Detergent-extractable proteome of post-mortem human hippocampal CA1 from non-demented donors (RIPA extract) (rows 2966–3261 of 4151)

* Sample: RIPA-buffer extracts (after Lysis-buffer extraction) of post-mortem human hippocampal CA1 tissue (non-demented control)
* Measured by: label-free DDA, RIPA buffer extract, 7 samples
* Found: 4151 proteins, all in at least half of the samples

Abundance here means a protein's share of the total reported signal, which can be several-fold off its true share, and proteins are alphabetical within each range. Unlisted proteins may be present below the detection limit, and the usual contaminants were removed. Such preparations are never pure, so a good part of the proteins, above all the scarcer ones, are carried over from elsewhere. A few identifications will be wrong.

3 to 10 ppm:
{"gene": "A0A0J9YY99", "name": "Ig-like domain-containing protein", "known location": ""}
{"gene": "A0A1B0GUL7", "name": "Protein kinase domain-containing protein", "known location": ""}
{"gene": "ABCF1", "name": "ATP-binding cassette sub-family F member 1", "known location": "cytoplasm and nucleus"}
{"gene": "ABI3BP", "name": "Target of Nesh-SH3", "known location": "secreted"}
{"gene": "ABL2", "name": "Tyrosine-protein kinase ABL2", "known location": "cytoplasm and cytoskeleton"}
{"gene": "ACSF3", "name": "Malonate--CoA ligase ACSF3, mitochondrial", "known location": "mitochondrion"}
{"gene": "ACSS1", "name": "Acetyl-coenzyme A synthetase 2-like, mitochondrial", "known location": "mitochondrion"}
{"gene": "ACTN2", "name": "Alpha-actinin-2", "known location": "cytoplasm and myofibril"}
{"gene": "ADAM17", "name": "Disintegrin and metalloproteinase domain-containing protein 17", "known location": "cell membrane"}
{"gene": "ADARB1", "name": "Double-stranded RNA-specific editase 1", "known location": "nucleus and nucleolus"}
{"gene": "AIP", "name": "AH receptor-interacting protein", "known location": "cytoplasm"}
{"gene": "AKT1S1", "name": "Proline-rich AKT1 substrate 1", "known location": "cytoplasm and cytosol"}
{"gene": "ALDH1A3", "name": "Retinaldehyde dehydrogenase 3", "known location": "cytoplasm"}
{"gene": "ALKBH5", "name": "RNA demethylase ALKBH5", "known location": "nucleus"}
{"gene": "AMIGO1", "name": "Amphoterin-induced protein 1", "known location": "cell membrane and perikaryon"}
{"gene": "AMPD3", "name": "AMP deaminase 3", "known location": ""}
{"gene": "ANKFY1", "name": "Rabankyrin-5", "known location": "cytoplasm and endosome membrane"}
{"gene": "ANKRD33B", "name": "Ankyrin repeat domain-containing protein 33B", "known location": ""}
{"gene": "ANKRD46", "name": "Ankyrin repeat domain-containing protein 46", "known location": "membrane"}
{"gene": "ANO2", "name": "Anoctamin-2", "known location": "cell membrane"}
{"gene": "ANXA3", "name": "Annexin A3", "known location": ""}
{"gene": "AP3B1", "name": "AP-3 complex subunit beta-1", "known location": "cytoplasmic vesicle and clathrin-coated vesicle membrane"}
{"gene": "APCS", "name": "Serum amyloid P-component", "known location": "secreted"}
{"gene": "APOC1", "name": "Apolipoprotein C-I", "known location": "secreted"}
{"gene": "APRT", "name": "Adenine phosphoribosyltransferase", "known location": "cytoplasm"}
{"gene": "ARFGEF3", "name": "Brefeldin A-inhibited guanine nucleotide-exchange protein 3", "known location": "cytoplasm and cytoplasmic vesicle"}
{"gene": "ARHGEF11", "name": "Rho guanine nucleotide exchange factor 11", "known location": "cytoplasm and membrane"}
{"gene": "ARMC1", "name": "Armadillo repeat-containing protein 1", "known location": "cytoplasm and mitochondrion"}
{"gene": "ARPIN", "name": "Arpin", "known location": "cell projection and lamellipodium"}
{"gene": "ATP6V0C", "name": "V-type proton ATPase 16 kDa proteolipid subunit c", "known location": "cytoplasmic vesicle and clathrin-coated vesicle membrane"}
{"gene": "BAALC", "name": "Brain and acute leukemia cytoplasmic protein", "known location": "cytoplasm and synapse"}
{"gene": "BCAT2", "name": "Branched-chain-amino-acid aminotransferase, mitochondrial", "known location": "mitochondrion"}
{"gene": "BHMT", "name": "Betaine--homocysteine S-methyltransferase 1", "known location": "cytoplasm and cytosol"}
{"gene": "BNIP3", "name": "BCL2/adenovirus E1B 19 kDa protein-interacting protein 3", "known location": "mitochondrion"}
{"gene": "BOD1L1", "name": "Biorientation of chromosomes in cell division protein 1-like 1", "known location": "chromosome"}
{"gene": "BORCS7", "name": "BLOC-1-related complex subunit 7", "known location": "lysosome"}
{"gene": "BRCA1", "name": "Breast cancer type 1 susceptibility protein", "known location": "nucleus and chromosome"}
{"gene": "BRCC3", "name": "Lys-63-specific deubiquitinase BRCC36", "known location": "nucleus and cytoplasm"}
{"gene": "BROX", "name": "BRO1 domain-containing protein BROX", "known location": "nucleus"}
{"gene": "BTD", "name": "Biotinidase", "known location": "secreted and extracellular space"}
{"gene": "BUB3", "name": "Mitotic checkpoint protein BUB3", "known location": "nucleus and chromosome"}
{"gene": "C19orf25", "name": "UPF0449 protein C19orf25", "known location": ""}
{"gene": "C1orf122", "name": "Uncharacterized protein C1orf122", "known location": ""}
{"gene": "C1orf52", "name": "UPF0690 protein C1orf52", "known location": ""}
{"gene": "C2orf49", "name": "Ashwin", "known location": "nucleus"}
{"gene": "CABP1", "name": "Calcium-binding protein 1", "known location": "cytoplasm and cytoskeleton"}
{"gene": "CACNA2D3", "name": "Voltage-dependent calcium channel subunit alpha-2/delta-3", "known location": "membrane"}
{"gene": "CAMK2N1", "name": "Calcium/calmodulin-dependent protein kinase II inhibitor 1", "known location": "synapse and cell projection"}
{"gene": "CAMSAP1", "name": "Calmodulin-regulated spectrin-associated protein 1", "known location": "cytoplasm and cytoskeleton"}
{"gene": "CBARP", "name": "Voltage-dependent calcium channel beta subunit-associated regulatory protein", "known location": "cytoplasmic vesicle and secretory vesicle"}
{"gene": "CCDC43", "name": "Coiled-coil domain-containing protein 43", "known location": ""}
{"gene": "CCDC47", "name": "PAT complex subunit CCDC47", "known location": "endoplasmic reticulum and rough endoplasmic reticulum membrane"}
{"gene": "CCDC50", "name": "Coiled-coil domain-containing protein 50", "known location": "cytoplasm"}
{"gene": "CD2AP", "name": "CD2-associated protein", "known location": "cytoplasm and cytoskeleton"}
{"gene": "CD58", "name": "Lymphocyte function-associated antigen 3", "known location": "cell membrane"}
{"gene": "CDK5RAP3", "name": "CDK5 regulatory subunit-associated protein 3", "known location": "endoplasmic reticulum and cytoplasm"}
{"gene": "CFH", "name": "Complement factor H", "known location": "secreted"}
{"gene": "CFHR1", "name": "Complement factor H-related protein 1", "known location": "secreted"}
{"gene": "CHD4", "name": "Chromodomain-helicase-DNA-binding protein 4", "known location": "nucleus and cytoplasm"}
{"gene": "CIC", "name": "Protein capicua homolog", "known location": "nucleus"}
{"gene": "CKMT2", "name": "Creatine kinase S-type, mitochondrial", "known location": "mitochondrion"}
{"gene": "CLCN7", "name": "H(+)/Cl(-) exchange transporter 7", "known location": "lysosome"}
{"gene": "CLNS1A", "name": "Methylosome subunit pICln", "known location": "cytoplasm and cytosol"}
{"gene": "CMC4", "name": "Cx9C motif-containing protein 4", "known location": "mitochondrion"}
{"gene": "CNOT3", "name": "CCR4-NOT transcription complex subunit 3", "known location": "cytoplasm and nucleus"}
{"gene": "COA4", "name": "Cytochrome c oxidase assembly factor 4 homolog, mitochondrial", "known location": "mitochondrion"}
{"gene": "COA7", "name": "Cytochrome c oxidase assembly factor 7", "known location": "mitochondrion"}
{"gene": "COL6A1", "name": "Collagen alpha-1(VI) chain", "known location": "secreted and extracellular space"}
{"gene": "COL9A2", "name": "Collagen alpha-2(IX) chain", "known location": "secreted and extracellular space"}
{"gene": "COL9A3", "name": "Collagen alpha-3(IX) chain", "known location": "secreted and extracellular space"}
{"gene": "COLEC12", "name": "Collectin-12", "known location": "membrane"}
{"gene": "COPRS", "name": "Coordinator of PRMT5 and differentiation stimulator", "known location": "nucleus"}
{"gene": "COX20", "name": "Cytochrome c oxidase assembly protein COX20, mitochondrial", "known location": "mitochondrion"}
{"gene": "CPNE1", "name": "Copine-1", "known location": "nucleus and cytoplasm"}
{"gene": "CRELD2", "name": "Protein disulfide isomerase CRELD2", "known location": "endoplasmic reticulum"}
{"gene": "CRP", "name": "C-reactive protein", "known location": "secreted"}
{"gene": "CTSA", "name": "Lysosomal protective protein", "known location": "lysosome"}
{"gene": "CTSZ", "name": "Cathepsin Z", "known location": "lysosome"}
{"gene": "CYP51A1", "name": "Lanosterol 14-alpha demethylase", "known location": "endoplasmic reticulum and microsome membrane"}
{"gene": "DCAF7", "name": "DDB1- and CUL4-associated factor 7", "known location": "cytoplasm and nucleus"}
{"gene": "DCAF8", "name": "DDB1- and CUL4-associated factor 8", "known location": "nucleus and cytoplasm"}
{"gene": "DCAKD", "name": "Dephospho-CoA kinase domain-containing protein", "known location": ""}
{"gene": "DCC", "name": "Netrin receptor DCC", "known location": "membrane"}
{"gene": "DDHD2", "name": "Triacylglycerol hydrolase DDHD2", "known location": "cytoplasm and cytosol"}
{"gene": "DERL1", "name": "Derlin-1", "known location": "endoplasmic reticulum"}
{"gene": "DIRAS2", "name": "GTP-binding protein Di-Ras2", "known location": "cell membrane"}
{"gene": "DTD2", "name": "D-aminoacyl-tRNA deacylase 2", "known location": "cytoplasm"}
{"gene": "EDC4", "name": "Enhancer of mRNA-decapping protein 4", "known location": "cytoplasm and p-body"}
{"gene": "EHBP1", "name": "EH domain-binding protein 1", "known location": "cytoplasm and membrane"}
{"gene": "EIF2S3", "name": "Eukaryotic translation initiation factor 2 subunit 3", "known location": "cytoplasm and cytosol"}
{"gene": "EIF3K", "name": "Eukaryotic translation initiation factor 3 subunit K", "known location": "nucleus and cytoplasm"}
{"gene": "EIF4G2", "name": "Eukaryotic translation initiation factor 4 gamma 2", "known location": ""}
{"gene": "EIF4G3", "name": "Eukaryotic translation initiation factor 4 gamma 3", "known location": ""}
{"gene": "EML1", "name": "Echinoderm microtubule-associated protein-like 1", "known location": "cytoplasm and perinuclear region"}
{"gene": "EML4", "name": "Echinoderm microtubule-associated protein-like 4", "known location": "cytoplasm and cytoskeleton"}
{"gene": "ENGASE", "name": "Cytosolic endo-beta-N-acetylglucosaminidase", "known location": "cytoplasm and cytosol"}
{"gene": "ENY2", "name": "Transcription and mRNA export factor ENY2", "known location": "nucleus and nucleoplasm"}
{"gene": "FAHD2A", "name": "Oxaloacetate tautomerase FAHD2A, mitochondrial", "known location": "mitochondrion"}
{"gene": "FERMT2", "name": "Fermitin family homolog 2", "known location": "cytoplasm and cell cortex"}
{"gene": "FGD4", "name": "FYVE, RhoGEF and PH domain-containing protein 4", "known location": "cytoplasm and cytoskeleton"}
{"gene": "FHL2", "name": "Four and a half LIM domains protein 2", "known location": "cytoplasm and nucleus"}
{"gene": "FRRS1L", "name": "DOMON domain-containing protein FRRS1L", "known location": "cell membrane and synapse"}
{"gene": "FUNDC1", "name": "FUN14 domain-containing protein 1", "known location": "mitochondrion"}
{"gene": "FZD5", "name": "Frizzled-5", "known location": "cell membrane and Golgi"}
{"gene": "GADD45GIP1", "name": "Large ribosomal subunit protein mL64", "known location": "mitochondrion and nucleus"}
{"gene": "GART", "name": "Trifunctional purine biosynthetic protein adenosine-3", "known location": ""}
{"gene": "GAS7", "name": "Growth arrest-specific protein 7", "known location": "cytoplasm"}
{"gene": "GBA2", "name": "Non-lysosomal glucosylceramidase", "known location": "endoplasmic reticulum and Golgi"}
{"gene": "GIPC1", "name": "PDZ domain-containing protein GIPC1", "known location": "cytoplasm and membrane"}
{"gene": "GNAI3", "name": "Guanine nucleotide-binding protein G(i) subunit alpha-3", "known location": "cytoplasm and cell membrane"}
{"gene": "GNGT2", "name": "Guanine nucleotide-binding protein G(I)/G(S)/G(O) subunit gamma-T2", "known location": "cell membrane"}
{"gene": "GOLGA1", "name": "Golgin subfamily A member 1", "known location": "Golgi and cytoplasmic vesicle"}
{"gene": "GOLGA7", "name": "Golgin subfamily A member 7", "known location": "Golgi"}
{"gene": "GOLIM4", "name": "Golgi integral membrane protein 4", "known location": "Golgi and endosome membrane"}
{"gene": "GOLT1B", "name": "Vesicle transport protein GOT1B", "known location": "Golgi"}
{"gene": "GSTM4", "name": "Glutathione S-transferase Mu 4", "known location": "cytoplasm"}
{"gene": "H1-5", "name": "Histone H1.5", "known location": "nucleus and chromosome"}
{"gene": "H2AC21", "name": "Histone H2A type 2-B", "known location": "nucleus and chromosome"}
{"gene": "H2AZ2", "name": "Histone H2A.V", "known location": "nucleus and chromosome"}
{"gene": "HCCS", "name": "Holocytochrome c-type synthase", "known location": "mitochondrion and membrane"}
{"gene": "HDHD3", "name": "Haloacid dehalogenase-like hydrolase domain-containing protein 3", "known location": ""}
{"gene": "HIGD1A", "name": "HIG1 domain family member 1A, mitochondrial", "known location": "mitochondrion"}
{"gene": "HIP1R", "name": "Huntingtin-interacting protein 1-related protein", "known location": "cytoplasm and perinuclear region"}
{"gene": "HMGCL", "name": "Hydroxymethylglutaryl-CoA lyase, mitochondrial", "known location": "mitochondrion and peroxisome"}
{"gene": "HMGN5", "name": "High mobility group nucleosome-binding domain-containing protein 5", "known location": "nucleus"}
{"gene": "HPD", "name": "4-hydroxyphenylpyruvate dioxygenase", "known location": "cytoplasm and endoplasmic reticulum"}
{"gene": "HRAS", "name": "GTPase HRas", "known location": "cell membrane and Golgi"}
{"gene": "HRG", "name": "Histidine-rich glycoprotein", "known location": "secreted"}
{"gene": "HS1BP3", "name": "HCLS1-binding protein 3", "known location": ""}
{"gene": "HSD17B8", "name": "(3R)-3-hydroxyacyl-CoA dehydrogenase", "known location": "mitochondrion"}
{"gene": "HSPA13", "name": "Heat shock 70 kDa protein 13", "known location": "microsome and endoplasmic reticulum"}
{"gene": "IDI1", "name": "Isopentenyl-diphosphate Delta-isomerase 1", "known location": "peroxisome"}
{"gene": "IGBP1", "name": "Immunoglobulin-binding protein 1", "known location": "cytoplasm"}
{"gene": "IGFBP7", "name": "Insulin-like growth factor-binding protein 7", "known location": "secreted"}
{"gene": "IGKV4-1", "name": "Immunoglobulin kappa variable 4-1", "known location": "secreted and cell membrane"}
{"gene": "IKBKG", "name": "NF-kappa-B essential modulator", "known location": "cytoplasm and nucleus"}
{"gene": "IQGAP2", "name": "Ras GTPase-activating-like protein IQGAP2", "known location": ""}
{"gene": "ITGAM", "name": "Integrin alpha-M", "known location": "cell membrane and membrane raft"}
{"gene": "ITGB5", "name": "Integrin beta-5", "known location": "cell membrane"}
{"gene": "JMJD7", "name": "Bifunctional peptidase and (3S)-lysyl hydroxylase JMJD7", "known location": "nucleus and cytoplasm"}
{"gene": "KIAA0513", "name": "Uncharacterized protein KIAA0513", "known location": "cytoplasm"}
{"gene": "KIAA1549L", "name": "UPF0606 protein KIAA1549L", "known location": "membrane"}
{"gene": "KIF5C", "name": "Kinesin heavy chain isoform 5C", "known location": "cytoplasm and cytoskeleton"}
{"gene": "LACTB", "name": "Serine beta-lactamase-like protein LACTB, mitochondrial", "known location": "mitochondrion"}
{"gene": "LDHAL6A", "name": "L-lactate dehydrogenase A-like 6A", "known location": "cytoplasm"}
{"gene": "LSM4", "name": "U6 snRNA-associated Sm-like protein LSm4", "known location": "nucleus"}
{"gene": "LYPLAL1", "name": "Lysophospholipase-like protein 1", "known location": "cytoplasm and cytosol"}
{"gene": "LYSMD1", "name": "LysM and putative peptidoglycan-binding domain-containing protein 1", "known location": ""}
{"gene": "LZTS3", "name": "Leucine zipper putative tumor suppressor 3", "known location": "synapse and postsynaptic density"}
{"gene": "MCEE", "name": "Methylmalonyl-CoA epimerase, mitochondrial", "known location": "mitochondrion"}
{"gene": "MDGA2", "name": "MAM domain-containing glycosylphosphatidylinositol anchor protein 2", "known location": "cell membrane"}
{"gene": "MECR", "name": "Enoyl-[acyl-carrier-protein] reductase, mitochondrial", "known location": "mitochondrion and cytoplasm"}
{"gene": "MEGF8", "name": "Multiple epidermal growth factor-like domains protein 8", "known location": "membrane"}
{"gene": "MEMO1", "name": "Protein MEMO1", "known location": ""}
{"gene": "MGARP", "name": "Protein MGARP", "known location": "mitochondrion"}
{"gene": "Mgu", "name": "Uroporphyrinogen-III synthase", "known location": "cytoplasm and cytosol"}
{"gene": "MICOS10", "name": "MICOS complex subunit MIC10", "known location": "mitochondrion"}
{"gene": "MICOS13", "name": "MICOS complex subunit MIC13", "known location": "mitochondrion"}
{"gene": "MINDY1", "name": "Ubiquitin carboxyl-terminal hydrolase MINDY-1", "known location": ""}
{"gene": "MIX23", "name": "Protein MIX23", "known location": ""}
{"gene": "MPI", "name": "Mannose-6-phosphate isomerase", "known location": "cytoplasm"}
{"gene": "MPZ", "name": "Myelin protein P0", "known location": "cell membrane and myelin membrane"}
{"gene": "MRPL41", "name": "Large ribosomal subunit protein mL41", "known location": "mitochondrion"}
{"gene": "MRPS7", "name": "Small ribosomal subunit protein uS7m", "known location": "mitochondrion"}
{"gene": "MRTO4", "name": "mRNA turnover protein 4 homolog", "known location": "nucleus and nucleolus"}
{"gene": "MSRA", "name": "Mitochondrial peptide methionine sulfoxide reductase", "known location": "mitochondrion and cytoplasm"}
{"gene": "MYO1C", "name": "Unconventional myosin-Ic", "known location": "cytoplasm and nucleus"}
{"gene": "NAPEPLD", "name": "N-acyl-phosphatidylethanolamine-hydrolyzing phospholipase D", "known location": "Golgi and early endosome membrane"}
{"gene": "NECAB1", "name": "N-terminal EF-hand calcium-binding protein 1", "known location": "cytoplasm"}
{"gene": "NLGN2", "name": "Neuroligin-2", "known location": "cell membrane and postsynaptic cell membrane"}
{"gene": "NOVA1", "name": "RNA-binding protein Nova-1", "known location": "nucleus"}
{"gene": "NPLOC4", "name": "Nuclear protein localization protein 4 homolog", "known location": "cytoplasm and cytosol"}
{"gene": "NUP214", "name": "Nuclear pore complex protein Nup214", "known location": "nucleus and nuclear pore complex"}
{"gene": "NUP37", "name": "Nucleoporin Nup37", "known location": "chromosome and centromere"}
{"gene": "OCRL", "name": "Inositol polyphosphate 5-phosphatase OCRL", "known location": "cytoplasmic vesicle and phagosome membrane"}
{"gene": "OSBP2", "name": "Oxysterol-binding protein 2", "known location": "membrane and cytoplasmic vesicle"}
{"gene": "OSGEP", "name": "tRNA N6-adenosine threonylcarbamoyltransferase", "known location": "cytoplasm and nucleus"}
{"gene": "PAIP1", "name": "Polyadenylate-binding protein-interacting protein 1", "known location": "cytoplasm"}
{"gene": "PDE6D", "name": "Retinal rod rhodopsin-sensitive cGMP 3',5'-cyclic phosphodiesterase subunit delta", "known location": "cytoplasm and cytosol"}
{"gene": "PGAP1", "name": "GPI inositol-deacylase", "known location": "endoplasmic reticulum"}
{"gene": "PGK2", "name": "Phosphoglycerate kinase 2", "known location": "cytoplasm"}
{"gene": "PGM3", "name": "Phosphoacetylglucosamine mutase", "known location": ""}
{"gene": "PHC2", "name": "Polyhomeotic-like protein 2", "known location": "nucleus"}
{"gene": "PLAAT3", "name": "Phospholipase A and acyltransferase 3", "known location": "cell membrane and cytoplasm"}
{"gene": "PLCD4", "name": "1-phosphatidylinositol 4,5-bisphosphate phosphodiesterase delta-4", "known location": "membrane and nucleus"}
{"gene": "PLRG1", "name": "Pleiotropic regulator 1", "known location": "nucleus"}
{"gene": "PLSCR1", "name": "Phospholipid scramblase 1", "known location": "cell membrane and nucleus"}
{"gene": "PLTP", "name": "Phospholipid transfer protein", "known location": "secreted and nucleus"}
{"gene": "PM20D2", "name": "Xaa-Arg dipeptidase", "known location": ""}
{"gene": "PML", "name": "Protein PML", "known location": "nucleus and nucleoplasm"}
{"gene": "PNMA6F", "name": "Paraneoplastic antigen Ma6F", "known location": ""}
{"gene": "PNMA8B", "name": "Paraneoplastic antigen-like protein 8B", "known location": ""}
{"gene": "PNPLA6", "name": "Patatin-like phospholipase domain-containing protein 6", "known location": "endoplasmic reticulum"}
{"gene": "POLR2I", "name": "DNA-directed RNA polymerase II subunit RPB9", "known location": "nucleus and nucleolus"}
{"gene": "PPID", "name": "Peptidyl-prolyl cis-trans isomerase D", "known location": "cytoplasm and nucleus"}
{"gene": "PPME1", "name": "Protein phosphatase methylesterase 1", "known location": ""}
{"gene": "PPP2R5D", "name": "Serine/threonine-protein phosphatase 2A 56 kDa regulatory subunit delta isoform", "known location": "cytoplasm and nucleus"}
{"gene": "PRPSAP1", "name": "Phosphoribosyl pyrophosphate synthase-associated protein 1", "known location": ""}
{"gene": "PSMD14", "name": "26S proteasome non-ATPase regulatory subunit 14", "known location": ""}
{"gene": "PSMD5", "name": "26S proteasome non-ATPase regulatory subunit 5", "known location": ""}
{"gene": "PSMD8", "name": "26S proteasome non-ATPase regulatory subunit 8", "known location": ""}
{"gene": "PSME3IP1", "name": "PSME3-interacting protein", "known location": "nucleus"}
{"gene": "PSRC1", "name": "Proline/serine-rich coiled-coil protein 1", "known location": "cytoplasm and cytoskeleton"}
{"gene": "PTGS1", "name": "Prostaglandin G/H synthase 1", "known location": "microsome membrane and endoplasmic reticulum"}
{"gene": "PTPRD", "name": "Receptor-type tyrosine-protein phosphatase delta", "known location": "membrane"}
{"gene": "PTPRG", "name": "Receptor-type tyrosine-protein phosphatase gamma", "known location": "membrane"}
{"gene": "PYCARD", "name": "Apoptosis-associated speck-like protein containing a CARD", "known location": "cytoplasm and inflammasome"}
{"gene": "RAB4B", "name": "Ras-related protein Rab-4B", "known location": "cell membrane and early endosome membrane"}
{"gene": "RAB6A", "name": "Ras-related protein Rab-6A", "known location": "Golgi and cytoplasmic vesicle"}
{"gene": "RABEP2", "name": "Rab GTPase-binding effector protein 2", "known location": "cytoplasm and early endosome"}
{"gene": "RALBP1", "name": "RalA-binding protein 1", "known location": "cell membrane and cytoplasm"}
{"gene": "RAP1GAP", "name": "Rap1 GTPase-activating protein 1", "known location": "Golgi"}
{"gene": "RAP2A", "name": "Ras-related protein Rap-2a", "known location": "midbody and cell projection"}
{"gene": "RAPGEF1", "name": "Rap guanine nucleotide exchange factor 1", "known location": "early endosome"}
{"gene": "RARRES2", "name": "Retinoic acid receptor responder protein 2", "known location": "secreted"}
{"gene": "RBM39", "name": "RNA-binding protein 39", "known location": "nucleus"}
{"gene": "RCSD1", "name": "CapZ-interacting protein", "known location": ""}
{"gene": "RECK", "name": "Reversion-inducing cysteine-rich protein with Kazal motifs", "known location": "cell membrane"}
{"gene": "RFTN1", "name": "Raftlin", "known location": "cell membrane and cytoplasm"}
{"gene": "RFTN2", "name": "Raftlin-2", "known location": "cell membrane"}
{"gene": "RGS17", "name": "Regulator of G-protein signaling 17", "known location": "membrane and synapse"}
{"gene": "RHOT1", "name": "Mitochondrial Rho GTPase 1", "known location": "mitochondrion"}
{"gene": "RHOT2", "name": "Mitochondrial Rho GTPase 2", "known location": "mitochondrion"}
{"gene": "RNF214", "name": "RING finger protein 214", "known location": ""}
{"gene": "RPA1", "name": "Replication protein A 70 kDa DNA-binding subunit", "known location": "nucleus and pml body"}
{"gene": "RPA3", "name": "Replication protein A 14 kDa subunit", "known location": "nucleus"}
{"gene": "RPL9", "name": "Large ribosomal subunit protein uL6", "known location": "cytoplasm"}
{"gene": "RPRD1B", "name": "Regulation of nuclear pre-mRNA domain-containing protein 1B", "known location": "nucleus"}
{"gene": "RPS14", "name": "Small ribosomal subunit protein uS11", "known location": "cytoplasm and nucleus"}
{"gene": "RPS6", "name": "Small ribosomal subunit protein eS6", "known location": "cytoplasm and nucleus"}
{"gene": "SAMD14", "name": "Sterile alpha motif domain-containing protein 14", "known location": ""}
{"gene": "SCARB1", "name": "Scavenger receptor class B member 1", "known location": "cell membrane and membrane"}
{"gene": "SCN4B", "name": "Sodium channel regulatory subunit beta-4", "known location": "cell membrane"}
{"gene": "SDHC", "name": "Succinate dehydrogenase cytochrome b560 subunit, mitochondrial", "known location": "mitochondrion"}
{"gene": "SEC13", "name": "Protein SEC13 homolog", "known location": "cytoplasmic vesicle and copii-coated vesicle membrane"}
{"gene": "SEC14L3", "name": "SEC14-like protein 3", "known location": ""}
{"gene": "SEH1L", "name": "Nucleoporin SEH1", "known location": "chromosome and centromere"}
{"gene": "SELENOW", "name": "Selenoprotein W", "known location": "cytoplasm"}
{"gene": "SHISA6", "name": "Protein shisa-6", "known location": "membrane and postsynaptic density"}
{"gene": "SHPK", "name": "Sedoheptulokinase", "known location": "cytoplasm"}
{"gene": "SIRPB1", "name": "Signal-regulatory protein beta-1", "known location": "cell membrane"}
{"gene": "SLC16A3", "name": "Monocarboxylate transporter 4", "known location": "cell membrane and basolateral cell membrane"}
{"gene": "SLC25A20", "name": "Mitochondrial carnitine/acylcarnitine carrier protein", "known location": "mitochondrion"}
{"gene": "SLC27A2", "name": "Long-chain fatty acid transport protein 2", "known location": "endoplasmic reticulum and peroxisome"}
{"gene": "SLC27A4", "name": "Long-chain fatty acid transport protein 4", "known location": "endoplasmic reticulum"}
{"gene": "SMCO3", "name": "Single-pass membrane and coiled-coil domain-containing protein 3", "known location": "membrane"}
{"gene": "SMIM20", "name": "Small integral membrane protein 20", "known location": "mitochondrion and secreted"}
{"gene": "SMOC1", "name": "SPARC-related modular calcium-binding protein 1", "known location": "secreted and extracellular space"}
{"gene": "SMU1", "name": "WD40 repeat-containing protein SMU1", "known location": "cytoplasm and nucleus"}
{"gene": "SND1", "name": "Staphylococcal nuclease domain-containing protein 1", "known location": "cytoplasm and nucleus"}
{"gene": "SNRPE", "name": "Small nuclear ribonucleoprotein E", "known location": "cytoplasm and cytosol"}
{"gene": "SNTB2", "name": "Beta-2-syntrophin", "known location": "membrane and cytoplasmic vesicle"}
{"gene": "SNX27", "name": "Sorting nexin-27", "known location": "early endosome membrane and cytoplasm"}
{"gene": "SORBS3", "name": "Vinexin", "known location": "cell junction and cytoplasm"}
{"gene": "SORCS2", "name": "VPS10 domain-containing receptor SorCS2", "known location": "cell membrane and cell projection"}
{"gene": "SPATA33", "name": "Spermatogenesis-associated protein 33", "known location": "cytoplasm and cytosol"}
{"gene": "SPHKAP", "name": "A-kinase anchor protein SPHKAP", "known location": "cytoplasm"}
{"gene": "SPOCK1", "name": "Testican-1", "known location": "secreted and extracellular space"}
{"gene": "SPR", "name": "Sepiapterin reductase", "known location": "cytoplasm"}
{"gene": "SQSTM1", "name": "Sequestosome-1", "known location": "cytoplasmic vesicle and autophagosome"}
{"gene": "STAG1", "name": "Cohesin subunit SA-1", "known location": "nucleus and chromosome"}
{"gene": "STX2", "name": "Syntaxin-2", "known location": "membrane"}
{"gene": "SUN2", "name": "SUN domain-containing protein 2", "known location": "nucleus and endosome membrane"}
{"gene": "SYMPK", "name": "Symplekin", "known location": "cytoplasm and cytoskeleton"}
{"gene": "TACO1", "name": "Translational activator of cytochrome c oxidase 1", "known location": "mitochondrion"}
{"gene": "TDRD7", "name": "Tudor domain-containing protein 7", "known location": "cytoplasm"}
{"gene": "THOC6", "name": "THO complex subunit 6", "known location": "nucleus"}
{"gene": "TIMM10B", "name": "Mitochondrial import inner membrane translocase subunit Tim10 B", "known location": "mitochondrion"}
{"gene": "TIMM50", "name": "Mitochondrial import inner membrane translocase subunit TIM50", "known location": "mitochondrion and nucleus"}
{"gene": "TIPRL", "name": "TIP41-like protein", "known location": "cytoplasm"}
{"gene": "TOMM34", "name": "Mitochondrial import receptor subunit TOM34", "known location": "cytoplasm and mitochondrion"}
{"gene": "TOP2B", "name": "DNA topoisomerase 2-beta", "known location": "nucleus and nucleolus"}
{"gene": "TOR1A", "name": "Torsin-1A", "known location": "endoplasmic reticulum and nucleus"}
{"gene": "TRA2B", "name": "Transformer-2 protein homolog beta", "known location": "nucleus"}
{"gene": "TRAP1", "name": "Heat shock protein 75 kDa, mitochondrial", "known location": "mitochondrion"}
{"gene": "TRIR", "name": "Telomerase RNA component interacting RNase", "known location": ""}
{"gene": "TRMT61A", "name": "tRNA (adenine(58)-N(1))-methyltransferase catalytic subunit TRMT61A", "known location": "nucleus"}
{"gene": "TSG101", "name": "Tumor susceptibility gene 101 protein", "known location": "cytoplasm and early endosome membrane"}
{"gene": "TUBA8", "name": "Tubulin alpha-8 chain", "known location": "cytoplasm and cytoskeleton"}
{"gene": "TWF1", "name": "Twinfilin-1", "known location": "cytoplasm and cytoskeleton"}
{"gene": "TYMP", "name": "Thymidine phosphorylase", "known location": ""}
{"gene": "UBE2I", "name": "SUMO-conjugating enzyme UBC9", "known location": "nucleus and cytoplasm"}
{"gene": "UBL5", "name": "Ubiquitin-like protein 5", "known location": "cytoplasm and nucleus"}
{"gene": "UBR4", "name": "E3 ubiquitin-protein ligase UBR4", "known location": "cytoplasm and cytoskeleton"}
{"gene": "UBXN6", "name": "UBX domain-containing protein 6", "known location": "cytoplasm and cytosol"}
{"gene": "UFC1", "name": "Ubiquitin-fold modifier-conjugating enzyme 1", "known location": ""}
{"gene": "UGDH", "name": "UDP-glucose 6-dehydrogenase", "known location": ""}
{"gene": "VCAM1", "name": "Vascular cell adhesion protein 1", "known location": "cell membrane and secreted"}
{"gene": "VCPIP1", "name": "Deubiquitinating protein VCPIP1", "known location": "nucleus and cytoplasm"}
{"gene": "VKORC1L1", "name": "Vitamin K epoxide reductase complex subunit 1-like protein 1", "known location": "endoplasmic reticulum"}
{"gene": "WDR77", "name": "Methylosome protein WDR77", "known location": "nucleus and cytoplasm"}
{"gene": "WDR82", "name": "WD repeat-containing protein 82", "known location": "nucleus and chromosome"}
{"gene": "WIPF1", "name": "WAS/WASL-interacting protein family member 1", "known location": "cytoplasmic vesicle and cytoplasm"}
{"gene": "YIPF6", "name": "Protein YIPF6", "known location": "Golgi"}
{"gene": "YLPM1", "name": "YLP motif-containing protein 1", "known location": "nucleus"}
{"gene": "ZRANB2", "name": "Zinc finger Ran-binding domain-containing protein 2", "known location": "nucleus"}